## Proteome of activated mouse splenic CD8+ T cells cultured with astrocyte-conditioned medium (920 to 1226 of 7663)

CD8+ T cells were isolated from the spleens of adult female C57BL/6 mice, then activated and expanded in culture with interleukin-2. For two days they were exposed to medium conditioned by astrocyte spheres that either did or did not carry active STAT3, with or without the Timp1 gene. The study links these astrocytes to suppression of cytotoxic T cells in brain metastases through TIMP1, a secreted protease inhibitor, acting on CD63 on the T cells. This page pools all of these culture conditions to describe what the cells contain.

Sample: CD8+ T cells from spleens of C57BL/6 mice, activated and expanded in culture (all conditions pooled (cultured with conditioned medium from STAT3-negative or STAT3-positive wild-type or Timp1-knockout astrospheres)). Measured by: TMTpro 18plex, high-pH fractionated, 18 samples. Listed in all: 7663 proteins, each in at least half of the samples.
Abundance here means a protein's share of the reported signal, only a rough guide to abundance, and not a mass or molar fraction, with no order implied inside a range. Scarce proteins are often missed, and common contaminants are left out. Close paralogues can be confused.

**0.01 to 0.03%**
Symbol,Protein id,Description
Abcb7,Q61102,"Iron-sulfur clusters transporter ABCB7, mitochondrial"
Abr,Q5SSL4,Active breakpoint cluster region-related protein
Acadl,P51174,"Long-chain specific acyl-CoA dehydrogenase, mitochondrial"
Acads,Q07417,"Short-chain specific acyl-CoA dehydrogenase, mitochondrial"
Acat1,Q8QZT1,"Acetyl-CoA acetyltransferase, mitochondrial"
Acsl4,Q9QUJ7,Long-chain-fatty-acid--CoA ligase 4
Adnp,Q9Z103,Activity-dependent neuroprotector homeobox protein
Adsl,P54822,Adenylosuccinate lyase
Agk,Q9ESW4,"Acylglycerol kinase, mitochondrial"
Ahctf1,Q8CJF7,Protein ELYS
Aifm1,Q9Z0X1,"Apoptosis-inducing factor 1, mitochondrial"
Aip,O08915,AH receptor-interacting protein
Ak2,Q9WTP6,"Adenylate kinase 2, mitochondrial"
Ak3,Q9WTP7,"GTP:AMP phosphotransferase AK3, mitochondrial"
Aldh1l1,Q8R0Y6,Cytosolic 10-formyltetrahydrofolate dehydrogenase
Alg2,Q9DBE8,"Alpha-1,3/1,6-mannosyltransferase ALG2"
Ankfy1,Q810B6,Rabankyrin-5
Ankle2,Q6P1H6,Ankyrin repeat and LEM domain-containing protein 2
Ankrd17,Q99NH0,Ankyrin repeat domain-containing protein 17
Anln,Q8K298,Anillin
Anp32a,O35381,Acidic leucine-rich nuclear phosphoprotein 32 family member A
Anxa7,Q07076,Annexin A7
Ap2m1,P84091,AP-2 complex subunit mu
Apex1,P28352,DNA repair nuclease/redox regulator APEX1
Api5,O35841,Apoptosis inhibitor 5
Apmap,Q9D7N9,Adipocyte plasma membrane-associated protein
Apobec3,Q99J72,DNA dC->dU-editing enzyme APOBEC-3
Arfip1,G5E8V9,Arfaptin-1
Arhgap1,Q5FWK3,Rho GTPase-activating protein 1
Arsb,P50429,Arylsulfatase B
Ass1,P16460,Argininosuccinate synthase
Atm,Q62388,Serine-protein kinase ATM
Atp1b3,P97370,Sodium/potassium-transporting ATPase subunit beta-3
Atp5f1c,Q91VR2,"ATP synthase F(1) complex subunit gamma, mitochondrial"
Atp6v0a1,Q9Z1G4,V-type proton ATPase 116 kDa subunit a 1
Bicd2,Q921C5,Protein bicaudal D homolog 2
Bod1l,E9Q6J5,Biorientation of chromosomes in cell division protein 1-like 1
Bop1,P97452,Ribosome biogenesis protein BOP1
Bptf,A2A654,Bromodomain PHD finger transcription factor
Casp8,O89110,Caspase-8
Ccdc25,Q78PG9,Coiled-coil domain-containing protein 25
Ccdc47,Q9D024,PAT complex subunit CCDC47
Chaf1b,Q9D0N7,Chromatin assembly factor 1 subunit B
Clasp2,Q8BRT1,CLIP-associating protein 2
Clpx,Q9JHS4,"ATP-dependent clpX-like chaperone, mitochondrial"
Cmas,Q99KK2,N-acylneuraminate cytidylyltransferase
Cmpk1,Q9DBP5,UMP-CMP kinase
Cobll1,Q3UMF0,Cordon-bleu protein-like 1
Copg2,Q9QXK3,Coatomer subunit gamma-2
Cops2,P61202,COP9 signalosome complex subunit 2
Cops4,O88544,COP9 signalosome complex subunit 4
Cpne1,Q8C166,Copine-1
Cpsf3,Q9QXK7,Cleavage and polyadenylation specificity factor subunit 3
Cpt2,P52825,"Carnitine O-palmitoyltransferase 2, mitochondrial"
Crnkl1,P63154,Crooked neck-like protein 1
Crot,Q9DC50,Peroxisomal carnitine O-octanoyltransferase
Csnk2a1,Q60737,Casein kinase II subunit alpha
Cstf3,Q99LI7,Cleavage stimulation factor subunit 3
Cul2,Q9D4H8,Cullin-2
Cul7,Q8VE73,Cullin-7
Cux1,P53564,Homeobox protein cut-like 1
Dcaf1,Q80TR8,DDB1- and CUL4-associated factor 1
Dctn2,Q99KJ8,Dynactin subunit 2
Ddx24,Q9ESV0,ATP-dependent RNA helicase DDX24
Ddx54,Q8K4L0,ATP-dependent RNA helicase DDX54
Def6,Q8C2K1,Differentially expressed in FDCP 6
Dhx36,Q8VHK9,ATP-dependent DNA/RNA helicase DHX36
Dnajb1,Q9QYJ3,DnaJ homolog subfamily B member 1
Dnajc11,Q5U458,DnaJ homolog subfamily C member 11
Dnmt3a,O88508,DNA (cytosine-5)-methyltransferase 3A
Dpp9,Q8BVG4,Dipeptidyl peptidase 9
Drg1,P32233,Developmentally-regulated GTP-binding protein 1
Drg2,Q9QXB9,Developmentally-regulated GTP-binding protein 2
Dync1i2,O88487,Cytoplasmic dynein 1 intermediate chain 2
Eef1b,O70251,Elongation factor 1-beta
Efhd2,Q9D8Y0,EF-hand domain-containing protein D2
Ehd4,Q9EQP2,EH domain-containing protein 4
Eif3e,P60229,Eukaryotic translation initiation factor 3 subunit E
Eif3g,Q9Z1D1,Eukaryotic translation initiation factor 3 subunit G
Eif3j1/Eif3j2,Q3UGC7,Eukaryotic translation initiation factor 3 subunit J-A
Eif4a3,Q91VC3,Eukaryotic initiation factor 4A-III
Eif4g3,Q80XI3,Eukaryotic translation initiation factor 4 gamma 3
Elavl1,P70372,ELAV-like protein 1
Elob,P62869,Elongin-B
Eml2,Q7TNG5,Echinoderm microtubule-associated protein-like 2
Eml4,Q3UMY5,Echinoderm microtubule-associated protein-like 4
Ep400,Q8CHI8,E1A-binding protein p400
Esyt2,Q3TZZ7,Extended synaptotagmin-2
Exoc2,Q9D4H1,Exocyst complex component 2
Far1,Q922J9,Fatty acyl-CoA reductase 1
Farsb,Q9WUA2,Phenylalanine--tRNA ligase beta subunit
Fkbp15,Q6P9Q6,FK506-binding protein 15
Fkbp8,O35465,Peptidyl-prolyl cis-trans isomerase FKBP8
Gak,Q99KY4,Cyclin-G-associated kinase
Galnt7,Q80VA0,N-acetylgalactosaminyltransferase 7
Gatad2a,Q8CHY6,Transcriptional repressor p66 alpha
Gbe1,Q9D6Y9,"1,4-alpha-glucan-branching enzyme"
Gcc2,Q8CHG3,GRIP and coiled-coil domain-containing protein 2
Gdi1,P50396,Rab GDP dissociation inhibitor alpha
Git1,Q68FF6,ARF GTPase-activating protein GIT1
Gna13,P27601,Guanine nucleotide-binding protein subunit alpha-13
Gnl3,Q8CI11,Guanine nucleotide-binding protein-like 3
Golga2,Q921M4,Golgin subfamily A member 2
Golga3,P55937,Golgin subfamily A member 3
Got1,P05201,"Aspartate aminotransferase, cytoplasmic"
Gpd1,P13707,"Glycerol-3-phosphate dehydrogenase [NAD(+)], cytoplasmic"
Gps1,Q99LD4,COP9 signalosome complex subunit 1
Gstp1/Gstp2,P19157,Glutathione S-transferase P 1
Gtf3c1,Q8K284,General transcription factor 3C polypeptide 1
Gusb,P12265,Beta-glucuronidase
Hadh,Q61425,"Hydroxyacyl-coenzyme A dehydrogenase, mitochondrial"
Helz2,E9QAM5,3'-5' exoribonuclease HELZ2
Hexb,P20060,Beta-hexosaminidase subunit beta
Hip1r,Q9JKY5,Huntingtin-interacting protein 1-related protein
Hmgcs1,Q8JZK9,"Hydroxymethylglutaryl-CoA synthase, cytoplasmic"
Idh1,O88844,Isocitrate dehydrogenase [NADP] cytoplasmic
Ifih1,Q8R5F7,Interferon-induced helicase C domain-containing protein 1
Ilk,O55222,Scaffold protein ILK
Ipo7,Q9EPL8,Importin-7
Ipo9,Q91YE6,Importin-9
Irgm1,Q60766,Immunity-related GTPase family M protein 1
Khdrbs1,Q60749,"KH domain-containing, RNA-binding, signal transduction-associated protein 1"
Kif23,E9Q5G3,Kinesin-like protein KIF23
Kri1,Q8VDQ9,Protein KRI1 homolog
Lactb,Q9EP89,"Serine beta-lactamase-like protein LACTB, mitochondrial"
Larp4,Q8BWW4,La-related protein 4
Lasp1,Q61792,LIM and SH3 domain protein 1
Lcp2,Q60787,Lymphocyte cytosolic protein 2
Ldhb,P16125,L-lactate dehydrogenase B chain
Lrba,Q9ESE1,Lipopolysaccharide-responsive and beige-like anchor protein
Lrpap1,P55302,Alpha-2-macroglobulin receptor-associated protein
Lss,Q8BLN5,Lanosterol synthase
Luc7l2,Q7TNC4,Putative RNA-binding protein Luc7-like 2
Macroh2a1,Q9QZQ8,Core histone macro-H2A.1
Map1b,P14873,Microtubule-associated protein 1B
Map1s,Q8C052,Microtubule-associated protein 1S
Mapkapk2,P49138,MAP kinase-activated protein kinase 2
Mkln1,O89050,Muskelin
Mlkl,Q9D2Y4,Mixed lineage kinase domain-like protein
Mndal,D0QMC3,Myeloid cell nuclear differentiation antigen-like protein
Morc3,F7BJB9,MORC family CW-type zinc finger protein 3
Mre11,Q61216,Double-strand break repair protein MRE11
Mrpl37,Q921S7,Large ribosomal subunit protein mL37
Mrps15,Q9DC71,Small ribosomal subunit protein uS15m
Mrps30,Q9D0G0,Large ribosomal subunit protein mL65
Mrto4,Q9D0I8,mRNA turnover protein 4 homolog
Mtarc2,Q922Q1,Mitochondrial amidoxime reducing component 2
Mtdh,Q80WJ7,Protein LYRIC
Mthfd2,P18155,"Bifunctional methylenetetrahydrofolate dehydrogenase/cyclohydrolase, mitochondrial"
Mtor,Q9JLN9,Serine/threonine-protein kinase mTOR
Myl12b,Q3THE2,Myosin regulatory light chain 12B
Myo10,F8VQB6,Unconventional myosin-X
Myo1b,P46735,Unconventional myosin-Ib
Myo1f,P70248,Unconventional myosin-If
Nasp,Q99MD9,Nuclear autoantigenic sperm protein
Ncapg2,Q6DFV1,Condensin-2 complex subunit G2
Ncaph,Q8C156,Condensin complex subunit 2
Ncbp1,Q3UYV9,Nuclear cap-binding protein subunit 1
Ndufb10,Q9DCS9,NADH dehydrogenase [ubiquinone] 1 beta subcomplex subunit 10
Nfkb2,Q9WTK5,Nuclear factor NF-kappa-B p100 subunit
Nherf1,P70441,Na(+)/H(+) exchange regulatory cofactor NHE-RF1
Niban1,Q3UW53,Protein Niban 1
Nkrf,Q8BY02,NF-kappa-B-repressing factor
Nmi,O35309,N-myc-interactor
Noc3l,Q8VI84,Nucleolar complex protein 3 homolog
Nol11,Q8BJW5,Nucleolar protein 11
Nol6,Q8R5K4,Nucleolar protein 6
Nol8,Q3UHX0,Nucleolar protein 8
Nop58,Q6DFW4,Nucleolar protein 58
Nploc4,P60670,Nuclear protein localization protein 4 homolog
Npm1,Q61937,Nucleophosmin
Nsa2,Q9CR47,Ribosome biogenesis protein NSA2 homolog
Nub1,P54729,NEDD8 ultimate buster 1
Nudt5,Q9JKX6,ADP-sugar pyrophosphatase
Nup50,Q9JIH2,Nuclear pore complex protein Nup50
Nvl,Q9DBY8,Nuclear valosin-containing protein-like
Nxf1,Q99JX7,Nuclear RNA export factor 1
Oas3,Q8VI93,2'-5'-oligoadenylate synthase 3
Pabpc4,Q6PHQ9,Polyadenylate-binding protein
Pcyox1,Q9CQF9,Prenylcysteine oxidase 1
Pdhb,Q9D051,"Pyruvate dehydrogenase E1 component subunit beta, mitochondrial"
Pfkm,P47857,"ATP-dependent 6-phosphofructokinase, muscle type"
Phf3,B2RQG2,PHD finger protein 3
Pitpna,P53810,Phosphatidylinositol transfer protein alpha isoform
Plcg1,Q62077,"1-phosphatidylinositol 4,5-bisphosphate phosphodiesterase gamma-1"
Pmel,Q60696,Melanocyte protein PMEL
Pmm2,Q9Z2M7,Phosphomannomutase 2
Ppa2,Q91VM9,"Inorganic pyrophosphatase 2, mitochondrial"
Ppat,Q8CIH9,Amidophosphoribosyltransferase
Ppfibp1,Q8C8U0,Liprin-beta-1
Ppib,P24369,Peptidyl-prolyl cis-trans isomerase B
Ppp1r10,Q80W00,Serine/threonine-protein phosphatase 1 regulatory subunit 10
Ppp2r2a,Q6P1F6,Serine/threonine-protein phosphatase 2A 55 kDa regulatory subunit B alpha isoform
Ppp4r3a,Q6P2K6,Serine/threonine-protein phosphatase 4 regulatory subunit 3A
Ppp5c,Q60676,Serine/threonine-protein phosphatase 5
Ppp6r1,Q7TSI3,Serine/threonine-protein phosphatase 6 regulatory subunit 1
Prf1,P10820,Perforin-1
Prkcq,Q02111,Protein kinase C theta type
Prkdc,P97313,DNA-dependent protein kinase catalytic subunit
Prmt5,Q8CIG8,Protein arginine N-methyltransferase 5
Prpf3,Q922U1,U4/U6 small nuclear ribonucleoprotein Prp3
Prps1,Q9D7G0,Ribose-phosphate pyrophosphokinase 1
Psma3,O70435,Proteasome subunit alpha type-3
Psma7,Q9Z2U0,Proteasome subunit alpha type-7
Psmb5,O55234,Proteasome subunit beta type-5
Psmb8,P28063,Proteasome subunit beta type-8
Psmd8,Q9CX56,26S proteasome non-ATPase regulatory subunit 8
Psme2,P97372,Proteasome activator complex subunit 2
Ptcd3,Q14C51,Small ribosomal subunit protein mS39
Ptges2,Q8BWM0,Prostaglandin E synthase 2
Ptpn11,P35235,Tyrosine-protein phosphatase non-receptor type 11
Pus7,Q91VU7,Pseudouridylate synthase 7 homolog
Pxn,Q8VI36,Paxillin
Pycr2,Q922Q4,Pyrroline-5-carboxylate reductase 2
Rab11b,P46638,Ras-related protein Rab-11B
Rab14,Q91V41,Ras-related protein Rab-14
Rab8a,P55258,Ras-related protein Rab-8A
Rabep2,Q91WG2,Rab GTPase-binding effector protein 2
Rap1gds1,E9Q912,Rap1 GTPase-GDP dissociation stimulator 1
Rasa3,Q60790,Ras GTPase-activating protein 3
Rbm17,Q8JZX4,Splicing factor 45
Rbm19,Q8R3C6,Probable RNA-binding protein 19
Rbm25,B2RY56,RNA-binding protein 25
Rbm26,Q6NZN0,RNA-binding protein 26
Rnpep,Q8VCT3,Aminopeptidase B
Rpap3,Q9D706,RNA polymerase II-associated protein 3
Rpl27,P61358,Large ribosomal subunit protein eL27
Rpl36a,P83882,Large ribosomal subunit protein eL42
Rps28,P62858,Small ribosomal subunit protein eS28
Rrp1b,Q91YK2,Ribosomal RNA processing protein 1 homolog B
Rsf1,E9PWW9,Remodeling and spacing factor 1
Sacm1l,Q9EP69,Phosphatidylinositol-3-phosphatase SAC1
Sae1,Q9R1T2,SUMO-activating enzyme subunit 1
Scfd1,Q8BRF7,Sec1 family domain-containing protein 1
Scpep1,Q920A5,Retinoid-inducible serine carboxypeptidase
Sec16a,E9QAT4,Protein transport protein Sec16A
Sema4d,O09126,Semaphorin-4D
Serpinb6,Q60854,Serpin B6
Sgta,Q8BJU0,Small glutamine-rich tetratricopeptide repeat-containing protein alpha
Shcbp1,Q9Z179,SHC SH2 domain-binding protein 1
Sin3a,Q60520,Paired amphipathic helix protein Sin3a
Slc25a24,Q8BMD8,Mitochondrial adenyl nucleotide antiporter SLC25A24
Slc3a2,P10852,Amino acid transporter heavy chain SLC3A2
Slc4a1ap,E9PX68,"Solute carrier family 4 (anion exchanger), member 1, adaptor protein"
Smu1,Q3UKJ7,WD40 repeat-containing protein SMU1
Sod1,P08228,Superoxide dismutase [Cu-Zn]
Spg7,Q3ULF4,Mitochondrial inner membrane m-AAA protease component paraplegin
Srbd1,Q497V5,S1 RNA-binding domain-containing protein 1
Srsf7,Q8BL97,Serine/arginine-rich splicing factor 7
Stat5a,P42230,Signal transducer and activator of transcription 5A
Stk39,Q9Z1W9,STE20/SPS1-related proline-alanine-rich protein kinase
Stt3a,P46978,Dolichyl-diphosphooligosaccharide--protein glycosyltransferase subunit STT3A
Suclg2,Q9Z2I8,"Succinate--CoA ligase [GDP-forming] subunit beta, mitochondrial"
Sytl2,Q99N50,Synaptotagmin-like protein 2
Taldo1,Q93092,Transaldolase
Tap2,P36371,Antigen peptide transporter 2
Tars2,Q3UQ84,"Threonine--tRNA ligase, mitochondrial"
Tbc1d15,Q9CXF4,TBC1 domain family member 15
Tbcd,Q8BYA0,Tubulin-specific chaperone D
Tbk1,Q9WUN2,Serine/threonine-protein kinase TBK1
Tbl3,Q8C4J7,Transducin beta-like protein 3
Tcea1,P10711,Transcription elongation factor A protein 1
Tfam,P40630,"Transcription factor A, mitochondrial"
Themis,Q8BGW0,Protein THEMIS
Thoc1,Q8R3N6,THO complex subunit 1
Thrap3,Q569Z6,Thyroid hormone receptor-associated protein 3
Thumpd1,Q99J36,THUMP domain-containing protein 1
Timm50,Q9D880,Mitochondrial import inner membrane translocase subunit TIM50
Tjp1,P39447,Tight junction protein 1
Tln2,Q71LX4,Talin-2
Tmem214,Q8BM55,Transmembrane protein 214
Tmod3,Q9JHJ0,Tropomodulin-3
Tmx3,Q8BXZ1,Protein disulfide-isomerase TMX3
Tnpo3,Q6P2B1,Transportin-3
Topbp1,Q6ZQF0,DNA topoisomerase 2-binding protein 1
Trappc8,A0A286YCX6,Trafficking protein particle complex 8
Trmt2a,Q8BNV1,tRNA (uracil-5-)-methyltransferase homolog A
Trmt5,Q9D0C4,tRNA (guanine(37)-N(1))-methyltransferase
Tsn,Q62348,Translin
Ttf2,Q5NC05,Transcription termination factor 2
Tut4,B2RX14,Terminal uridylyltransferase 4
Txnrd1,Q9JMH6,"Thioredoxin reductase 1, cytoplasmic"
Uap1l1,Q3TW96,UDP-N-acetylhexosamine pyrophosphorylase-like protein 1
Ube3a,O08759,Ubiquitin-protein ligase E3A
Ube4b,Q9ES00,Ubiquitin conjugation factor E4 B
Upf2,A2AT37,Regulator of nonsense transcripts 2
Usp4,P35123,Ubiquitin carboxyl-terminal hydrolase 4
Utp4,Q8R2N2,U3 small nucleolar RNA-associated protein 4 homolog
Vcpip1,Q8CDG3,Deubiquitinating protein VCPIP1
Vdac3,Q60931,Non-selective voltage-gated ion channel VDAC3
Vps13c,Q8BX70,Intermembrane lipid transfer protein VPS13C
Vps26a,P40336,Vacuolar protein sorting-associated protein 26A
Vwa5a,Q99KC8,von Willebrand factor A domain-containing protein 5A
Wasf2,Q8BH43,Actin-binding protein WASF2
Washc4,Q3UMB9,WASH complex subunit 4
Washc5,Q8C2E7,WASH complex subunit 5
Wbp11,Q923D5,WW domain-binding protein 11
Wdhd1,P59328,WD repeat and HMG-box DNA-binding protein 1
Wdr12,Q9JJA4,Ribosome biogenesis protein WDR12
Wdr46,Q9Z0H1,WD repeat-containing protein 46
Xpo7,Q9EPK7,Exportin-7
Xrn1,P97789,5'-3' exoribonuclease 1
Yme1l1,O88967,ATP-dependent zinc metalloprotease YME1L1
Ywhah,P68510,14-3-3 protein eta
Zmpste24,Q80W54,CAAX prenyl protease 1 homolog
Znfx1,Q8R151,NFX1-type zinc finger-containing protein 1
Zw10,O54692,Centromere/kinetochore protein zw10 homolog